Title: CISD2 CDGSH iron sulfur domain 2, Sus scrofa

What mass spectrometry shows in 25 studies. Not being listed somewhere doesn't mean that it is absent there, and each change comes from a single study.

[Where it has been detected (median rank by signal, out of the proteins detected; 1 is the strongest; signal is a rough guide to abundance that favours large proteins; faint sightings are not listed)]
  pancreatic ductal organoids [no. 900 of 8300 (1 study)]
  pancreas [no. 830 of 6500 (2 studies, 800 to 870)]
  granulosa cells [no. 840 of 3700 (2 studies, 470 to 1200)]
  lung [no. 1100 of 6100 (1 study)]
  heart [no. 740 of 2400 (1 study)]
  pituitary gland [no. 1400 of 6400 (1 study)]
  proximal colon [no. 1100 of 3500 (1 study)]
  anterior pituitary cells [no. 1500 of 6400 (1 study)]
  left atrium [no. 1500 of 5200 (1 study)]
  heart left ventricle [no. 1200 of 3500 (1 study)]
  oocytes [no. 880 of 1700 (1 study)]
  right atrium [no. 1700 of 5200 (1 study)]
  liver [no. 1500 of 3700 (2 studies, 1300 to 1600)]
  duodenum [no. 1500 of 3500 (1 study)]
  right ventricle [no. 1900 of 5000 (1 study)]
  vocal fold [no. 1100 of 1600 (1 study)]
  peripheral blood mononuclear cells [no. 1400 of 2800 (1 study)]
  left ventricle [no. 1900 of 5000 (1 study)]
  distal colon [no. 1600 of 3200 (1 study)]
  jejunum [no. 1700 of 3500 (1 study)]
  cecum [no. 1700 of 3500 (1 study)]
  caudate nucleus [no. 2300 of 5100 (1 study)]
  kidney [no. 2000 of 3300 (1 study)]
  skeletal muscle [no. 1900 of 3000 (1 study)]
  ileum [no. 2100 of 3300 (1 study)]
  lung [no. 2600 of 4600 (1 study)]
  cerebral cortex [no. 2800 of 4600 (1 study)]
  endometrium [no. 3100 of 5100 (1 study)]
  longissimus dorsi muscle [no. 3200 of 5100 (1 study)]

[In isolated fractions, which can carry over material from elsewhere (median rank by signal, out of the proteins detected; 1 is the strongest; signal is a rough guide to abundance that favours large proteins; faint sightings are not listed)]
  liver, microsomes [no. 240 of 1800 (1 study)]
  gastric parietal cells, stimulation-associated vesicles [no. 620 of 2400 (1 study)]